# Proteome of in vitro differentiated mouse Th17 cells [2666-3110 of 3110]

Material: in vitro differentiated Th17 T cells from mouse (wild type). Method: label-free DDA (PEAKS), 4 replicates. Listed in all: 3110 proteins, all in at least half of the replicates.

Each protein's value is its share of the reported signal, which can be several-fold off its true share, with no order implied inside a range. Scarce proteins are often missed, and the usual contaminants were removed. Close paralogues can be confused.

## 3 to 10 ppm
gene	protein
Abcf3	ATP-binding cassette sub-family F member 3
Adar	Double-stranded RNA-specific adenosine deaminase
Adnp	Activity-dependent neuroprotector homeobox protein
Afg3l1	Mitochondrial inner membrane m-AAA protease component AFG3L1
Akr1e2	1,5-anhydro-D-fructose reductase
Anapc4	Anaphase-promoting complex subunit 4
Ankrd13a	Ankyrin repeat domain-containing protein 13A
Ankrd46	Ankyrin repeat domain-containing protein 46
Apaf1	Apoptotic protease-activating factor 1
Apip	Methylthioribulose-1-phosphate dehydratase
Arhgef6	Rho guanine nucleotide exchange factor 6
Arhgef7	Rho guanine nucleotide exchange factor 7
Armt1	Damage-control phosphatase ARMT1
Ascc3	Activating signal cointegrator 1 complex subunit 3
Asph	Aspartyl/asparaginyl beta-hydroxylase
Atp12a	Potassium-transporting ATPase alpha chain 2
Atp13a1	Endoplasmic reticulum transmembrane helix translocase
Aven	Cell death regulator Aven
Bag1	BAG family molecular chaperone regulator 1
Bphl	Serine hydrolase BPHL
Cog5	Conserved oligomeric Golgi complex subunit 5
Colgalt1	Procollagen galactosyltransferase 1
Coq9	Ubiquinone biosynthesis protein COQ9, mitochondrial
Crk	Adapter molecule crk
Cyth4	Cytohesin-4
Dck	Deoxycytidine kinase
Dctn4	Dynactin subunit 4
Ddx51	ATP-dependent RNA helicase DDX51
Dennd4b	DENN domain-containing protein 4B
Dhx8	ATP-dependent RNA helicase DHX8
Dtymk	Thymidylate kinase
Eci2	Enoyl-CoA delta isomerase 2
Eef1akmt2	EEF1A lysine methyltransferase 2
Fgd3	FYVE, RhoGEF and PH domain-containing protein 3
Focad	Focadhesin
Fsaf1	40S small subunit processome assembly factor 1
Git2	ARF GTPase-activating protein GIT2
Grk5	G protein-coupled receptor kinase 5
Grsf1	G-rich sequence factor 1
Gzmb	Granzyme B(G,H)
Hck	Tyrosine-protein kinase HCK
Herc4	Probable E3 ubiquitin-protein ligase HERC4
Htt	Huntingtin
Iah1	Isoamyl acetate-hydrolyzing esterase 1 homolog
Igf2bp3	Insulin-like growth factor 2 mRNA-binding protein 3
Ilkap	Integrin-linked kinase-associated serine/threonine phosphatase 2C
Inpp4b	Type II inositol 3,4-bisphosphate 4-phosphatase
Inpp5b	Type II inositol 1,4,5-trisphosphate 5-phosphatase
Ints10	Integrator complex subunit 10
Ints11	Integrator complex subunit 11
Ints12	Integrator complex subunit 12
IntS13	Integrator complex subunit 13
Ints5	Integrator complex subunit 5
Ints8	Integrator complex subunit 8
Ints9	Integrator complex subunit 9
Isg20l2	Interferon-stimulated 20 kDa exonuclease-like 2
Itm2b	Integral membrane protein 2B
Itpk1	Inositol-tetrakisphosphate 1-kinase
Khnyn	Protein KHNYN
Ltn1	E3 ubiquitin-protein ligase listerin
Lztfl1	Leucine zipper transcription factor-like protein 1
Mgst3	Glutathione S-transferase 3, mitochondrial
Mink1	Misshapen-like kinase 1
Mpdu1	Mannose-P-dolichol utilization defect 1 protein
Mrpl22	Large ribosomal subunit protein uL22m
Mrpl28	Large ribosomal subunit protein bL28m
Mrpl50	Large ribosomal subunit protein mL50
Mrpl53	Large ribosomal subunit protein mL53
Mrpl9	Large ribosomal subunit protein bL9m
Myo18a	Unconventional myosin-XVIIIa
Napg	Gamma-soluble NSF attachment protein
Nt5dc1	5'-nucleotidase domain-containing protein 1
Oxnad1	Oxidoreductase NAD-binding domain-containing protein 1
Paip2	Polyadenylate-binding protein-interacting protein 2
Pak1ip1	p21-activated protein kinase-interacting protein 1
Pcca	Propionyl-CoA carboxylase alpha chain, mitochondrial
Pex14	Peroxisomal membrane protein PEX14
Pgs1	CDP-diacylglycerol--glycerol-3-phosphate 3-phosphatidyltransferase, mitochondrial
Phip	PH-interacting protein
Pias2	E3 SUMO-protein ligase PIAS2
Pigu	GPI-anchor transamidase component PIGU
Pik3ap1	Phosphoinositide 3-kinase adapter protein 1
Pik3r4	Phosphoinositide 3-kinase regulatory subunit 4
Pmm1	Phosphomannomutase 1
Pola2	DNA polymerase alpha subunit B
Polr3c	DNA-directed RNA polymerase III subunit RPC3
Ppm1b	Protein phosphatase 1B
Ppt1	Palmitoyl-protein thioesterase 1
Prkar2a	cAMP-dependent protein kinase type II-alpha regulatory subunit
Prkrip1	PRKR-interacting protein 1
Rbm19	Probable RNA-binding protein 19
Rbm27	RNA-binding protein 27
Rfk	Riboflavin kinase
Rock1	Rho-associated protein kinase 1
Rtf1	RNA polymerase-associated protein RTF1 homolog
Sbno2	Protein strawberry notch homolog 2
Sco2	Protein SCO2 homolog, mitochondrial
Sdr39u1	Epimerase family protein SDR39U1
Selenoi	Ethanolaminephosphotransferase 1
Serhl	Serine hydrolase-like protein
Setd7	Histone-lysine N-methyltransferase SETD7
Sil1	Nucleotide exchange factor SIL1
Smad2	Mothers against decapentaplegic homolog 2
Smap1	Stromal membrane-associated protein 1
Snx9	Sorting nexin-9
Spn	Leukosialin
Stard4	StAR-related lipid transfer protein 4
Strn3	Striatin-3
Swap70	Switch-associated protein 70
Tax1bp1	Tax1-binding protein 1 homolog
Tfip11	Tuftelin-interacting protein 11
Tmed4	Transmembrane emp24 domain-containing protein 4
Tmx2	Thioredoxin-related transmembrane protein 2
Tprkb	EKC/KEOPS complex subunit Tprkb
Trabd	TraB domain-containing protein
Tram1	Translocating chain-associated membrane protein 1
Tspo	Translocator protein
Tssc4	U5 small nuclear ribonucleoprotein TSSC4
Tubgcp3	Gamma-tubulin complex component 3
Ubash3a	Ubiquitin-associated and SH3 domain-containing protein A
Uck2	Uridine-cytidine kinase 2
Uhrf1	E3 ubiquitin-protein ligase UHRF1
Uqcc2	Ubiquinol-cytochrome c reductase complex assembly factor 2
Usp47	Ubiquitin carboxyl-terminal hydrolase 47
Utp11	Probable U3 small nucleolar RNA-associated protein 11
Vcl	Vinculin
Wdr4	tRNA (guanine-N(7)-)-methyltransferase non-catalytic subunit WDR4
Xrn1	5'-3' exoribonuclease 1
Yipf3	Protein YIPF3
Ythdf1	YTH domain-containing family protein 1
Znf281	Zinc finger protein 281
Znf326	DBIRD complex subunit ZNF326

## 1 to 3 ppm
gene_name	protein
Aarsd1	Alanyl-tRNA editing protein Aarsd1
Abcb7	Iron-sulfur clusters transporter ABCB7, mitochondrial
Acsf2	Medium-chain acyl-CoA ligase ACSF2, mitochondrial
Acta1	Actin, alpha skeletal muscle
Acyp1	Acylphosphatase-1
Aebp2	Zinc finger protein AEBP2
Agpat3	1-acyl-sn-glycerol-3-phosphate acyltransferase gamma
Ahsa2	Activator of 90 kDa heat shock protein ATPase homolog 2
Akap13	A-kinase anchor protein 13
Akt1	RAC-alpha serine/threonine-protein kinase
Akt2	RAC-beta serine/threonine-protein kinase
Anapc2	Anaphase-promoting complex subunit 2
Anapc7	Anaphase-promoting complex subunit 7
Ap3m1	AP-3 complex subunit mu-1
Arfgap3	ADP-ribosylation factor GTPase-activating protein 3
Arl8a	ADP-ribosylation factor-like protein 8A
Armc1	Armadillo repeat-containing protein 1
Armc8	Armadillo repeat-containing protein 8
Asah1	Acid ceramidase
Atp6v1c1	V-type proton ATPase subunit C 1
Atxn2	Ataxin-2
Bag5	BAG family molecular chaperone regulator 5
Bhlhe40	Class E basic helix-loop-helix protein 40
Brd2	Bromodomain-containing protein 2
Brd4	Bromodomain-containing protein 4
Camk2g	Calcium/calmodulin-dependent protein kinase type II subunit gamma
Cbfb	Core-binding factor subunit beta
Ccdc22	Coiled-coil domain-containing protein 22
Ccdc25	Coiled-coil domain-containing protein 25
Ccm2	Cerebral cavernous malformations protein 2 homolog
Cdan1	Codanin-1
Cdc26	Anaphase-promoting complex subunit CDC26
Cdh17	Cadherin-17
Cdk12	Cyclin-dependent kinase 12
Cdk5rap3	CDK5 regulatory subunit-associated protein 3
Cdkn2d	Cyclin-dependent kinase 4 inhibitor D
Cep43	Centrosomal protein 43
Chmp7	Charged multivesicular body protein 7
Ciao2b	Cytosolic iron-sulfur assembly component 2B
Ckap4	Cytoskeleton-associated protein 4
Clasp1	CLIP-associating protein 1
Cnot11	CCR4-NOT transcription complex subunit 11
Cnot6l	CCR4-NOT transcription complex subunit 6-like
Coa3	Cytochrome c oxidase assembly factor 3 homolog, mitochondrial
Cog1	Conserved oligomeric Golgi complex subunit 1
Cox6b1	Cytochrome c oxidase subunit 6B1
Cpsf4	Cleavage and polyadenylation specificity factor subunit 4
Crnkl1	Crooked neck-like protein 1
Cul4a	Cullin-4A
Cwf19l1	CWF19-like protein 1
Cyp20a1	Cytochrome P450 20A1
Ddx10	Probable ATP-dependent RNA helicase DDX10
Ddx31	ATP-dependent DNA helicase DDX31
Dennd11	DENN domain-containing protein 11
Dhdh	Trans-1,2-dihydrobenzene-1,2-diol dehydrogenase
Dhrs7	Dehydrogenase/reductase SDR family member 7
Dhrs7b	Dehydrogenase/reductase SDR family member 7B
Dido1	Death-inducer obliterator 1
Dnajc1	DnaJ homolog subfamily C member 1
Dnajc3	DnaJ homolog subfamily C member 3
Dpcd	Protein DPCD
Dpy30	Protein dpy-30 homolog
Dtx3l	E3 ubiquitin-protein ligase DTX3L
Dus3l	tRNA-dihydrouridine(47) synthase [NAD(P)(+)]-like
Edc3	Enhancer of mRNA-decapping protein 3
Eif1ax	Eukaryotic translation initiation factor 1A, X-chromosomal
Eif4e2	Eukaryotic translation initiation factor 4E type 2
Eipr1	EARP and GARP complex-interacting protein 1
Erlin2	Erlin-2
Exosc1	Exosome complex component CSL4
Fads2	Acyl-CoA 6-desaturase
Fbxo3	F-box only protein 3
Fnbp4	Formin-binding protein 4
Foxo1	Forkhead box protein O1
Foxp1	Forkhead box protein P1
Fto	Alpha-ketoglutarate-dependent dioxygenase FTO
Gaa	Lysosomal alpha-glucosidase
Galm	Galactose mutarotase
Gins3	DNA replication complex GINS protein PSF3
Gne	Bifunctional UDP-N-acetylglucosamine 2-epimerase/N-acetylmannosamine kinase
Gnpat	Dihydroxyacetone phosphate acyltransferase
Gosr2	Golgi SNAP receptor complex member 2
Hdhd5	Haloacid dehalogenase-like hydrolase domain-containing 5
Heatr3	HEAT repeat-containing protein 3
Helz2	3'-5' exoribonuclease HELZ2
Hgs	Hepatocyte growth factor-regulated tyrosine kinase substrate
Hscb	Iron-sulfur cluster co-chaperone protein HscB
Hsdl1	Inactive hydroxysteroid dehydrogenase-like protein 1
Hspbap1	HSPB1-associated protein 1
Igf2bp2	Insulin-like growth factor 2 mRNA-binding protein 2
Ikbkb	Inhibitor of nuclear factor kappa-B kinase subunit beta
Il2rg	Cytokine receptor common subunit gamma
Incenp	Inner centromere protein
Ist1	IST1 homolog
Itm2c	Integral membrane protein 2C
Itpr3	Inositol 1,4,5-trisphosphate-gated calcium channel ITPR3
Itsn2	Intersectin-2
Ivd	Isovaleryl-CoA dehydrogenase, mitochondrial
Kif15	Kinesin-like protein KIF15
Kif4	Chromosome-associated kinesin KIF4
Kifc1	Kinesin-like protein KIFC1
Kti12	Protein KTI12 homolog
Kyat3	Kynurenine--oxoglutarate transaminase 3
Lgals9	Galectin-9
Lig3	DNA ligase 3
Lnpk	Endoplasmic reticulum junction formation protein lunapark
Lsm14a	Protein LSM14 homolog A
Mapk9	Mitogen-activated protein kinase 9
Mapre2	Microtubule-associated protein RP/EB family member 2
Mboat7	Membrane-bound acylglycerophosphatidylinositol O-acyltransferase MBOAT7
Mcee	Methylmalonyl-CoA epimerase, mitochondrial
Mcmbp	Mini-chromosome maintenance complex-binding protein
Med23	Mediator of RNA polymerase II transcription subunit 23
Med24	Mediator of RNA polymerase II transcription subunit 24
Mettl13	eEF1A lysine and N-terminal methyltransferase
Mia3	Transport and Golgi organization protein 1 homolog
Mob4	MOB-like protein phocein
Mrpl32	Large ribosomal subunit protein bL32m
Mrpl45	Large ribosomal subunit protein mL45
Mrps10	Small ribosomal subunit protein uS10m
Mtmr3	Phosphatidylinositol-3,5-bisphosphate 3-phosphatase MTMR3
Myo5a	Unconventional myosin-Va
Naa16	N-alpha-acetyltransferase 16, NatA auxiliary subunit
Ncf1	Neutrophil cytosol factor 1
Nck1	SH2/SH3 adapter protein Nck1
Ncor1	Nuclear receptor corepressor 1
Ndufaf2	NADH dehydrogenase [ubiquinone] 1 alpha subcomplex assembly factor 2
Ndufs6	NADH dehydrogenase [ubiquinone] iron-sulfur protein 6, mitochondrial
Nelfe	Negative elongation factor E
Nfatc2ip	NFATC2-interacting protein
Nosip	Nitric oxide synthase-interacting protein
Npc1	NPC intracellular cholesterol transporter 1
Nptn	Neuroplastin
Nsun5	28S rRNA (cytosine-C(5))-methyltransferase
Nudcd3	NudC domain-containing protein 3
Nxn	Nucleoredoxin
Nxt1	NTF2-related export protein 1
Orc3	Origin recognition complex subunit 3
P4ha2	Prolyl 4-hydroxylase subunit alpha-2
Pbrm1	Protein polybromo-1
Pcm1	Pericentriolar material 1 protein
Pecr	Peroxisomal trans-2-enoyl-CoA reductase
Pip4k2a	Phosphatidylinositol 5-phosphate 4-kinase type-2 alpha
Pold4	DNA polymerase delta subunit 4
Ppm1a	Protein phosphatase 1A
Ppp2r5e	Serine/threonine-protein phosphatase 2A 56 kDa regulatory subunit epsilon isoform
Ppp3ca	Protein phosphatase 3 catalytic subunit alpha
Ppp4r3a	Serine/threonine-protein phosphatase 4 regulatory subunit 3A
Ppp4r3b	Serine/threonine-protein phosphatase 4 regulatory subunit 3B
Ppwd1	Peptidylprolyl isomerase domain and WD repeat-containing protein 1
Prkag1	5'-AMP-activated protein kinase subunit gamma-1
Prmt6	Protein arginine N-methyltransferase 6
Prpf38b	Pre-mRNA-splicing factor 38B
Ptbp2	Polypyrimidine tract-binding protein 2
Ptges2	Prostaglandin E synthase 2
Ptgr2	Prostaglandin reductase 2
Ptpn7	Tyrosine-protein phosphatase non-receptor type 7
Pxn	Paxillin
Pygl	Glycogen phosphorylase, liver form
Rab11fip1	Rab11 family-interacting protein 1
Rab15	Ras-related protein Rab-15
Rassf2	Ras association domain-containing protein 2
Rmdn3	Regulator of microtubule dynamics protein 3
Rnf20	E3 ubiquitin-protein ligase BRE1A
Rnf40	E3 ubiquitin-protein ligase BRE1B
Rpp25l	Ribonuclease P protein subunit p25-like protein
Rrp8	Ribosomal RNA-processing protein 8
Saal1	Protein SAAL1
Scpep1	Retinoid-inducible serine carboxypeptidase
Sec24a	Protein transport protein Sec24A
Serpinb1a	Leukocyte elastase inhibitor A
Serpine1	Plasminogen activator inhibitor 1
Sipa1	Signal-induced proliferation-associated protein 1
Skap2	Src kinase-associated phosphoprotein 2
Smad3	Mothers against decapentaplegic homolog 3
Smarcd1	SWI/SNF-related matrix-associated actin-dependent regulator of chromatin subfamily D member 1
Smg1	Serine/threonine-protein kinase SMG1
Smyd3	Histone-lysine N-methyltransferase SMYD3
Snap91	Clathrin coat assembly protein AP180
Spin1	Spindlin-1
Sptlc2	Serine palmitoyltransferase 2
Sqle	Squalene monooxygenase
Srpk2	SRSF protein kinase 2
Ssna1	Microtubule nucleation factor SSNA1
Stub1	E3 ubiquitin-protein ligase CHIP
Sugp1	SURP and G-patch domain-containing protein 1
Syne3	Nesprin-3
Tcf25	Ribosome quality control complex subunit TCF25
Tcf7	Transcription factor 7
Timeless	Protein timeless homolog
Tox4	TOX high mobility group box family member 4
Trappc4	Trafficking protein particle complex subunit 4
Trim32	E3 ubiquitin-protein ligase TRIM32
Trrap	Transformation/transcription domain-associated protein
Tsc22d4	TSC22 domain family protein 4
Tsr2	Pre-rRNA-processing protein TSR2 homolog
Ttc1	Tetratricopeptide repeat protein 1
Ttc39b	Tetratricopeptide repeat protein 39B
Tubgcp2	Gamma-tubulin complex component 2
Tubgcp6	Gamma-tubulin complex component 6
Txndc9	Thioredoxin domain-containing protein 9
Txnrd2	Thioredoxin reductase 2, mitochondrial
Ube2j1	Ubiquitin-conjugating enzyme E2 J1
Ube3c	Ubiquitin-protein ligase E3C
Unc45a	Protein unc-45 homolog A
Upp1	Uridine phosphorylase 1
Uri1	Unconventional prefoldin RPB5 interactor
Usp24	Ubiquitin carboxyl-terminal hydrolase 24
Vamp4	Vesicle-associated membrane protein 4
Vcpip1	Deubiquitinating protein VCPIP1
Vhl	von Hippel-Lindau disease tumor suppressor
Vps26a	Vacuolar protein sorting-associated protein 26A
Vps37b	Vacuolar protein sorting-associated protein 37B
Washc4	WASH complex subunit 4
Wbp4	WW domain-binding protein 4
Wdr55	WD repeat-containing protein 55
Wdr74	WD repeat-containing protein 74
Wtap	Pre-mRNA-splicing regulator WTAP
Xpo4	Exportin-4
Znf148	Zinc finger protein 148
Zw10	Centromere/kinetochore protein zw10 homolog

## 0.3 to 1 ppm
gene	name
Aasdhppt	L-aminoadipate-semialdehyde dehydrogenase-phosphopantetheinyl transferase
Agap3	Arf-GAP with GTPase, ANK repeat and PH domain-containing protein 3
Ap3b1	AP-3 complex subunit beta-1
Atg2b	Autophagy-related protein 2 homolog B
Atp6ap1	V-type proton ATPase subunit S1
Bicd2	Protein bicaudal D homolog 2
Brd7	Bromodomain-containing protein 7
Ccdc127	Coiled-coil domain-containing protein 127
Clip1	CAP-Gly domain-containing linker protein 1
Cnot10	CCR4-NOT transcription complex subunit 10
Cpd	Carboxypeptidase D
Cstf2t	Cleavage stimulation factor subunit 2 tau variant
Cytip	Cytohesin-interacting protein
Dennd3	DENN domain-containing protein 3
Dgke	Diacylglycerol kinase epsilon
Dicer1	Endoribonuclease Dicer
Dync1li2	Cytoplasmic dynein 1 light intermediate chain 2
Ecsit	Evolutionarily conserved signaling intermediate in Toll pathway, mitochondrial
Elf1	ETS-related transcription factor Elf-1
Exoc4	Exocyst complex component 4
Fah	Fumarylacetoacetase
Gbp3	Guanylate-binding protein 3
Gclc	Glutamate--cysteine ligase catalytic subunit
Gnl3l	Guanine nucleotide-binding protein-like 3-like protein
Gpn1	GPN-loop GTPase 1
H2ax	Histone H2AX
Hbs1l	HBS1-like protein
Helz	Probable helicase with zinc finger domain
Irgq	Immunity-related GTPase family Q protein
Kifbp	KIF-binding protein
Lars2	Probable leucine--tRNA ligase, mitochondrial
Lime1	Lck-interacting transmembrane adapter 1
Ltv1	Protein LTV1 homolog
Mark2	Serine/threonine-protein kinase MARK2
Med8	Mediator of RNA polymerase II transcription subunit 8
Mia2	Melanoma inhibitory activity protein 2
Micu2	Calcium uptake protein 2, mitochondrial
Mkrn2	E3 ubiquitin-protein ligase makorin-2
Myh10	Myosin-10
Nagk	N-acetyl-D-glucosamine kinase
Ncoa3	Nuclear receptor coactivator 3
Nedd1	Protein NEDD1
Nmd3	60S ribosomal export protein NMD3
Orc4	Origin recognition complex subunit 4
Pik3c3	Phosphatidylinositol 3-kinase catalytic subunit type 3
Pogz	Pogo transposable element with ZNF domain
Polr2i	DNA-directed RNA polymerase II subunit RPB9
Ppie	Peptidyl-prolyl cis-trans isomerase E
Pusl1	tRNA pseudouridine synthase-like 1
Rasl2-9	GTP-binding nuclear protein Ran, testis-specific isoform
Rex1bd	Required for excision 1-B domain-containing protein
Rprd2	Regulation of nuclear pre-mRNA domain-containing protein 2
Rps6ka4	Ribosomal protein S6 kinase alpha-4
Sbf1	Myotubularin-related protein 5
Scfd2	Sec1 family domain-containing protein 2
Scrn2	Secernin-2
Sipa1l1	Signal-induced proliferation-associated 1-like protein 1
Slfn5	Schlafen family member 5
Stam2	Signal transducing adapter molecule 2
Sun1	SUN domain-containing protein 1
Supv3l1	ATP-dependent RNA helicase SUPV3L1, mitochondrial
Svil	Supervillin
Tdrd3	Tudor domain-containing protein 3
Tgfb1	Transforming growth factor beta-1 proprotein
Tor1a	Torsin-1A
Tox3	TOX high mobility group box family member 3
Trappc6b	Trafficking protein particle complex subunit 6B
Trim12a	Tripartite motif-containing protein 12A
Trim33	E3 ubiquitin-protein ligase TRIM33
Ubl7	Ubiquitin-like protein 7
Usf2	Upstream stimulatory factor 2
Virma	Protein virilizer homolog
Washc2	WASH complex subunit 2
Wdr48	WD repeat-containing protein 48
Zmym2	Zinc finger MYM-type protein 2
Zng1	Zinc-regulated GTPase metalloprotein activator 1

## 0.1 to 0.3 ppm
gene	description
Aldh5a1	Succinate-semialdehyde dehydrogenase, mitochondrial
Chd1l	Chromodomain-helicase-DNA-binding protein 1-like
Cog2	Conserved oligomeric Golgi complex subunit 2
Comtd1	Catechol O-methyltransferase domain-containing protein 1
Cpsf7	Cleavage and polyadenylation specificity factor subunit 7
Haus5	HAUS augmin-like complex subunit 5
Mad1l1	Mitotic spindle assembly checkpoint protein MAD1
Nab1	NGFI-A-binding protein 1
Pcyox1l	Prenylcysteine oxidase 1-like
Ppox	Protoporphyrinogen oxidase
Ppp3cc	Serine/threonine-protein phosphatase 2B catalytic subunit gamma isoform
Rhoc	Rho-related GTP-binding protein RhoC
Rnf14	E3 ubiquitin-protein ligase RNF14
Wdr11	WD repeat-containing protein 11

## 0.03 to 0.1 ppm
gene	description
Gfm2	Ribosome-releasing factor 2, mitochondrial
Rprd1a	Regulation of nuclear pre-mRNA domain-containing protein 1A